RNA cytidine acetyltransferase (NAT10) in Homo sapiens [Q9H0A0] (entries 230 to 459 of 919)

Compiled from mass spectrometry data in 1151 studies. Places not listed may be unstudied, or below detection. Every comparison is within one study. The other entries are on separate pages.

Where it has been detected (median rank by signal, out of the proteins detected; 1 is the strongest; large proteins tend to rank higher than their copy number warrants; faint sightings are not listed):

  MCF7 cells; rank 820 of 4600 (33 studies, middle half 580 to 1300)
  Ewing sarcoma cells; rank 1000 of 7300 (1 study)
  2102Ep cells; rank 690 of 3200 (1 study)
  HSMM-C3 cells; rank 790 of 4100 (1 study)
  MDA-MB-231 cells; rank 840 of 4600 (36 studies, middle half 610 to 1300)
  HLE-B3 cells; rank 840 of 4600 (1 study)
  HFFF2 cells; rank 1000 of 6700 (1 study)
  HPAF-II cells; rank 880 of 4900 (1 study)
  Huh7 cells; rank 1100 of 7300 (10 studies, middle half 680 to 1200)
  TT cells; rank 1100 of 8100 (1 study)
  fibroblasts (Homo sapiens with Murine respirovirus); rank 1100 of 7300 (1 study)
  PC-3 and PC-3M cells; rank 650 of 2600 (1 study)
  H1299 cells; rank 970 of 5900 (2 studies, 890 to 1100)
  UPMM3 cells; rank 720 of 3200 (1 study)
  BxPC-3 cells; rank 730 of 3300 (3 studies, 730 to 910)
  ERα-CALUX cells; rank 870 of 4700 (1 study)
  imBMEP-A cells; rank 750 of 3500 (1 study)
  HEK293 cells; rank 980 of 6000 (47 studies, middle half 660 to 1200)
  LUHMES cells; rank 870 of 4700 (2 studies, 640 to 1100)
  SK-MEL-28 cells; rank 1100 of 7000 (2 studies, 920 to 1200)
  SEM cells; rank 1200 of 8100 (1 study)
  SiHa cells (Homo sapiens with Human papillomavirus type 16); rank 800 of 3900 (1 study)
  enteroids; rank 1000 of 6300 (1 study)
  OVSAHO cells; rank 910 of 5000 (1 study)
  DU145 cells; rank 1000 of 6200 (2 studies, 820 to 1200)
  A431 cells; rank 1200 of 7900 (3 studies, 660 to 1400)
  WPMY-1 cells; rank 720 of 3100 (1 study)
  H441 cells; rank 1100 of 7600 (3 studies, 910 to 1200)
  iPSC-derived cardiomyocyte differentiation culture; rank 860 of 4400 (1 study)
  THP-1 cells (Homo sapiens with Semliki Forest virus); rank 920 of 4900 (1 study)
  Ramos cells; rank 880 of 4500 (5 studies, 540 to 2500)
  endothelial cells; rank 680 of 2700 (2 studies, 670 to 690)
  MOLT-16 cells; rank 760 of 3400 (1 study)
  triple-negative breast cancer cells; rank 630 of 2300 (1 study)
  22Rv1 cells; rank 940 of 5100 (9 studies, middle half 780 to 1300)
  MM.1S cells; rank 1000 of 5600 (8 studies, middle half 670 to 1300)
  NCI-H23 cells; rank 980 of 5400 (2 studies, 730 to 1200)
  skin tumor; rank 1100 of 6500 (1 study)
  MEG-01 cells; rank 1100 of 7300 (2 studies, 930 to 1400)
  SK-MEL-147 cells; rank 1200 of 8000 (1 study)
  A549 cells; rank 1100 of 6200 (29 studies, middle half 640 to 1400)
  MD55A3 cells; rank 1200 of 7700 (1 study)
  U-87 MG cells; rank 970 of 5200 (4 studies, 820 to 1300)
  mobilized peripheral blood CD34+ cells; rank 1200 of 8300 (1 study)
  C-28/I2 cells; rank 840 of 3800 (1 study)
  peripheral blood leukocytes; rank 870 of 4100 (1 study)
  mammary xenograft tumor (Homo sapiens with Mus musculus); rank 1200 of 8100 (1 study)
  T47D cells; rank 950 of 4800 (7 studies, 410 to 1800)
  HPNE cells; rank 970 of 4900 (1 study)
  Hs 578T cells; rank 1000 of 5600 (2 studies, 860 to 1200)
  SH-SY5Y cells; rank 1200 of 7100 (15 studies, middle half 800 to 1400)
  intestinal epithelial cell monolayers; rank 1000 of 5500 (1 study)
  SeAx cells; rank 820 of 3500 (1 study)
  MO3.13 cells; rank 600 of 1800 (4 studies, 400 to 1000)
  VL-17A cells; rank 1100 of 6100 (1 study)
  PC-3 cells; rank 1100 of 5800 (10 studies, middle half 810 to 1500)
  lentoid bodies; rank 1300 of 8700 (1 study)
  bladder cancer cell lines; rank 980 of 4900 (1 study)
  Caki-1 cells; rank 680 of 2300 (2 studies, 510 to 840)
  CD4+ T cells; rank 1000 of 5200 (4 studies, 360 to 2200)
  ChiPS4 cells; rank 880 of 3900 (1 study)
  NUGC cells; rank 670 of 2200 (1 study)
  VCaP cells; rank 1100 of 6300 (2 studies, 540 to 1700)
  MAST109 cells; rank 1300 of 8700 (1 study)
  LNCaP AI cells; rank 1200 of 6700 (1 study)
  A375R cells; rank 1100 of 5600 (1 study)
  HepG2 cells; rank 1100 of 5800 (21 studies, middle half 680 to 1400)
  Mast97 cells; rank 1300 of 8700 (1 study)
  HFF-1 cells (Homo sapiens with Human betaherpesvirus 5); rank 1000 of 5100 (1 study)
  P12-ICHIKAWA cells; rank 820 of 3300 (1 study)
  OKF6/TERT1 cells; rank 920 of 4100 (1 study)
  trophoblast stem cells; rank 1000 of 5200 (2 studies, 960 to 1100)
  hESC-derived organoids; rank 1200 of 7200 (1 study)
  brain endothelial cells; rank 1300 of 8500 (1 study)
  SW48 cells; rank 840 of 3400 (1 study)
  activated CD4+ T cells; rank 850 of 3400 (1 study)
  A1847 cells; rank 960 of 4400 (1 study)
  RPMI-8226 cells; rank 1000 of 4900 (3 studies, 560 to 1700)
  ovarian tumor; rank 1200 of 7300 (3 studies, 940 to 2000)
  pericytes; rank 1200 of 6500 (1 study)
  A2780 cells; rank 1200 of 7300 (3 studies, 530 to 1400)
  MRC-5 cells; rank 1000 of 4700 (2 studies, 980 to 1000)
  SCaBER cells; rank 1100 of 5400 (1 study)
  neural stem cells; rank 1300 of 8400 (2 studies, 950 to 1700)
  NCI-H1975 cells; rank 1100 of 5500 (2 studies)
  HUVEC; rank 1200 of 6500 (5 studies, 960 to 1400)
  SK-N-BE(2) cells; rank 1200 of 6600 (2 studies, 520 to 1800)
  THP-1 cells; rank 980 of 4400 (19 studies, middle half 880 to 1200)
  hCMEC/D3 cells; rank 1100 of 5500 (2 studies, 570 to 1600)
  head and neck squamous cell carcinoma tumor; rank 1400 of 9200 (1 study)
  AML cells; rank 1100 of 5800 (4 studies, 200 to 1500)
  H9 embryonic stem cells; rank 1000 of 4600 (1 study)
  fibroblasts; rank 1100 of 5700 (6 studies, 730 to 3000)
  92-1 cells; rank 810 of 2900 (1 study)
  N/TERT keratinocytes; rank 1000 of 4700 (1 study)
  breast cell lines; rank 730 of 2300 (1 study)
  diffuse intrinsic pontine glioma cells; rank 770 of 2600 (1 study)
  induced regulatory T cells; rank 890 of 3500 (1 study)
  lung endothelial cells; rank 1400 of 8500 (1 study)
  foreskin fibroblasts; rank 1100 of 5100 (2 studies, 900 to 1300)
  MCF10A cells; rank 1000 of 4500 (10 studies, middle half 660 to 1100)
  iPSC-derived midbrain progenitor cells; rank 1200 of 6700 (1 study)
  aortic endothelial cells; rank 1400 of 8600 (1 study)
  kidney endothelial cells; rank 1400 of 8500 (1 study)
  ARPE-19 cells; rank 1300 of 6600 (2 studies, 820 to 1700)
  Huh1 cells; rank 1200 of 5900 (2 studies, 580 to 1800)
  induced neurons; rank 1300 of 6700 (4 studies, 1200 to 1800)
  retinal pigment epithelium; rank 1300 of 7100 (1 study)
  H1792 cells; rank 840 of 2900 (1 study)
  A549 cells (Homo sapiens with Severe acute respiratory syndrome coronavirus 2); rank 1000 of 4100 (4 studies, 780 to 1500)
  A549-ACE2 cells (Homo sapiens with Severe acute respiratory syndrome-related coronavirus); rank 1200 of 5700 (1 study)
  BJ-5ta cells; rank 1300 of 6400 (1 study)
  iPSC-derived endothelial cells; rank 1300 of 6700 (1 study)
  patient-derived tumoroids; rank 1300 of 6600 (1 study)
  Capan-2 cells; rank 1100 of 4900 (1 study)
  CuFi-5 cells; rank 980 of 3700 (1 study)
  CD3+ T cells; rank 900 of 3100 (1 study)
  LNCaP-abl cells; rank 700 of 1900 (1 study)
  EGI-1 cells; rank 1200 of 5800 (1 study)
  melanoma; rank 1400 of 7400 (2 studies, 1200 to 1600)
  bone marrow mesenchymal stem cells; rank 1200 of 5500 (2 studies, 540 to 1900)
  iPSC-derived cardioids; rank 1100 of 4600 (1 study)
  leukemic stem/progenitor cells; rank 1400 of 7800 (1 study)
  BPH1 cells; rank 650 of 1600 (1 study)
  BT-474 cells; rank 1200 of 5800 (4 studies, 710 to 2200)
  AsPC-1 cells; rank 1000 of 4000 (3 studies, 610 to 1500)
  DLD-1 cells; rank 1000 of 3800 (9 studies, middle half 830 to 1300)
  ALL-SIL cells; rank 940 of 3300 (1 study)
  HEK293A cells; rank 1100 of 4400 (1 study)
  synovial membrane; rank 1400 of 7000 (1 study)
  NCI-H292 cells; rank 750 of 2000 (1 study)
  BT-549 cells; rank 1300 of 5900 (4 studies, 1000 to 2100)
  UPMM2 cells; rank 910 of 3000 (1 study)
  Panc-1 cells; rank 1300 of 5900 (7 studies, 250 to 1800)
  naive T cells; rank 1200 of 5400 (1 study)
  COR-L24 cells; rank 1500 of 8500 (1 study)
  medulloblastoma tumor; rank 1500 of 8300 (1 study)
  HSB-2 cells; rank 970 of 3300 (1 study)
  JHOC-5 cells; rank 1400 of 6900 (2 studies)
  conventional CD4+ T cells; rank 930 of 3000 (1 study)
  vertebra bone marrow; rank 1300 of 5400 (1 study)
  astrocytes (Homo sapiens with Human immunodeficiency virus 1 with Severe acute respiratory syndrome coronavirus 2); rank 1300 of 5600 (1 study)
  medulloblastoma; rank 1500 of 7700 (2 studies)
  HaCaT cells; rank 1100 of 3900 (7 studies, 390 to 1500)
  dermal lymphatic endothelial cells; rank 1200 of 4600 (1 study)
  SK-MEL-2 cells; rank 1400 of 6600 (1 study)
  low-grade serous ovarian carcinoma cell lines; rank 1300 of 5500 (1 study)
  PNT1A cells; rank 1300 of 5300 (1 study)
  midbrain organoids; rank 1400 of 6300 (1 study)
  hepatic stellate cells; rank 1400 of 6400 (1 study)
  colon organoids; rank 1300 of 5400 (2 studies, 1100 to 1500)
  glioma stem cells; rank 1500 of 7000 (3 studies, 1400 to 1500)
  MNT-1 cells; rank 1400 of 5800 (2 studies, 900 to 1800)
  ECRF24 cells; rank 1000 of 3300 (1 study)
  iPSC-derived macrophages; rank 1400 of 6400 (2 studies, 390 to 2500)
  cardiac endothelial cells; rank 1700 of 8400 (1 study)
  H1975 cells; rank 990 of 3000 (1 study)
  A-498 cells; rank 1300 of 5300 (2 studies)
  regulatory T cells; rank 1000 of 3100 (1 study)
  thymus; rank 1000 of 3100 (1 study)
  organotypic epidermis; rank 1500 of 6700 (1 study)
  memory T cells; rank 1400 of 5500 (1 study)
  THP-1 macrophages; rank 1300 of 4800 (8 studies, middle half 1100 to 1400)
  iPSC-derived astrocytes; rank 1500 of 6800 (4 studies, 430 to 2900)
  gingival fibroblasts (Homo sapiens with Human alphaherpesvirus 1); rank 1300 of 5200 (1 study)
  CaOV3 cells; rank 1300 of 5000 (1 study)
  iPSC-derived astrocytes (Homo sapiens with JC polyomavirus); rank 1600 of 7600 (1 study)
  MKN cells; rank 890 of 2200 (1 study)
  pericytes (Homo sapiens with Human immunodeficiency virus 1 with Severe acute respiratory syndrome coronavirus 2); rank 1500 of 6500 (1 study)
  OMM2.5 cells; rank 1100 of 3400 (1 study)
  endothelial colony forming cells; rank 1700 of 8300 (1 study)
  iPSC-derived myoblasts; rank 1400 of 5700 (1 study)
  neural progenitor cells; rank 1400 of 5700 (5 studies, 390 to 1800)
  JSQ-3 cells; rank 1100 of 3300 (1 study)
  LS174T cells; rank 1300 of 4700 (2 studies, 920 to 1700)
  T cells; rank 1300 of 4400 (5 studies, 420 to 1800)
  valve interstitial cells; rank 1700 of 7600 (1 study)
  Merkel cell carcinoma xenograft tumor (Homo sapiens with Mus musculus); rank 2000 of 11000 (1 study)
  NCI-H1650 cells; rank 1100 of 3300 (1 study)
  OVCAR-8 cells; rank 1500 of 6000 (3 studies, 630 to 2200)
  ACHN cells; rank 1100 of 3400 (1 study)
  SK-OV-3 cells; rank 1300 of 4400 (4 studies, 1200 to 1500)
  bone marrow plasma cells; rank 1400 of 4900 (2 studies, 1300 to 1400)
  astrocytes (Homo sapiens with Severe acute respiratory syndrome coronavirus 2); rank 1400 of 5600 (1 study)
  H1944 cells; rank 1000 of 2700 (1 study)
  LOUCY cells; rank 1200 of 3600 (1 study)
  H226 cells; rank 1100 of 3100 (1 study)
  RCC4 cells; rank 1600 of 6300 (1 study)
  KARPAS-45 cells; rank 1100 of 3400 (1 study)
  143B cells; rank 1300 of 4500 (1 study)
  KURAMOCHI cells; rank 1400 of 5100 (1 study)
  H1688 cells; rank 930 of 2200 (1 study)
  pericytes (Homo sapiens with Severe acute respiratory syndrome coronavirus 2); rank 1600 of 6500 (1 study)
  BE(2)-C cells; rank 1500 of 5400 (2 studies, 1400 to 1500)
  iPSC-derived podocytes; rank 1200 of 3400 (1 study)
  C1R cells; rank 960 of 2200 (1 study)
  RPE1 cells; rank 1300 of 3800 (4 studies, 760 to 1700)
  tumor; rank 1600 of 6200 (1 study)
  pancreatic stellate cells; rank 1300 of 4200 (1 study)
  skin-derived mast cells; rank 1300 of 4100 (1 study)
  liver metastasis; rank 1700 of 7000 (1 study)
  B cells; rank 1400 of 4900 (2 studies, 960 to 1900)
  SK-HEP-1 cells; rank 1300 of 3600 (1 study)
  maternal-fetal contact region; rank 730 of 1200 (1 study)
  HFF-1 cells; rank 1500 of 5400 (3 studies, 1100 to 1800)
  BT40 cells; rank 1400 of 4600 (1 study)
  LPS141 cells; rank 1700 of 6600 (1 study)
  liver endothelial cells; rank 1900 of 8400 (1 study)
  U251 cells; rank 1700 of 6600 (2 studies, 840 to 2600)
  iPSC-derived neurons; rank 1700 of 6800 (6 studies, 710 to 3400)
  glioblastoma cells; rank 1700 of 6400 (5 studies, 760 to 3600)
  OCI cells; rank 1100 of 2900 (1 study)
  SUP-T1 cells; rank 1100 of 2700 (2 studies, 790 to 1400)
  kidney cortex; rank 670 of 960 (1 study)
  HEK293 Flp-In cells; rank 2000 of 8400 (1 study)
  luminal progenitor cells; rank 1700 of 5800 (1 study)
  blood outgrowth endothelial cells; rank 2000 of 8300 (1 study)
  umbilical vein endothelial cells; rank 1600 of 5600 (4 studies, 720 to 1900)
  CD8+ T cells; rank 1100 of 2800 (2 studies, 700 to 1600)
  DKFZ-BT40 cells; rank 1600 of 5600 (1 study)
  iPSC-derived microglia; rank 1800 of 6700 (2 studies)
  brain microvascular endothelial cells; rank 1600 of 4900 (5 studies, 1100 to 1600)
  glioblastoma stem cells; rank 1200 of 2900 (2 studies, 830 to 1600)
  ventricular zone; rank 1100 of 2600 (1 study)
  limbal epithelial stem cells; rank 1400 of 4100 (1 study)
  peripheral blood mononuclear cells; rank 1800 of 6100 (4 studies, 580 to 3200)
  QH cells; rank 1300 of 3500 (1 study)
  WaGa cells (Homo sapiens with Merkel cell polyomavirus); rank 1500 of 4200 (1 study)
  Tig120 fibroblasts; rank 1300 of 3500 (1 study)
  placenta barrier model; rank 1900 of 7000 (1 study)